## CILP2, Cartilage intermediate layer protein 2 in Sus scrofa

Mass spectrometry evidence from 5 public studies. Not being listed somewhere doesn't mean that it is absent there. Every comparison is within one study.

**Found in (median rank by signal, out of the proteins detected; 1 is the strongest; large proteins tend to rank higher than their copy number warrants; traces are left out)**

granulosa cells: rank 320 of 3100 (1 study)
blood plasma: rank 200 of 1000 (1 study)
articular cartilage: rank 180 of 520 (1 study)
vocal fold: rank 660 of 1600 (1 study)
longissimus dorsi muscle: rank 2000 of 5100 (1 study)

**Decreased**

6 months vs 0 months old, small-body Lijiang pigs, in longissimus dorsi muscle of small-body Lijiang pigs: 4.6x (n=3)